== CHLRE_10g420750v5, Ribosomal protein eL8/eL30/eS12/Gadd45 domain-containing protein in Chlamydomonas reinhardtii ==

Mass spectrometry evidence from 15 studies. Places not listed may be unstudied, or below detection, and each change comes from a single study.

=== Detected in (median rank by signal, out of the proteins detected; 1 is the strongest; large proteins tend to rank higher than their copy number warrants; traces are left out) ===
• cultured cells | no. 210 of 2600 (11 studies, middle half 140 to 330)

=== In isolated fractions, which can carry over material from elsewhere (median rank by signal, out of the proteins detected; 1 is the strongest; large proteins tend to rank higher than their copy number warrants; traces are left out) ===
• culture medium | no. 63 of 450 (1 study)
• cultured cells, nucleus | no. 99 of 460 (1 study)
• cultured cells, thylakoids | no. 300 of 2200 (1 study)
• cultured cells, membranes | no. 270 of 1800 (1 study)

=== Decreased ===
• Chlamydomonas reinhardtii CC-4349 cells grown photoautotrophically | very low CO2 (24 h) vs high CO2, in wild type | 1.9x (n=6)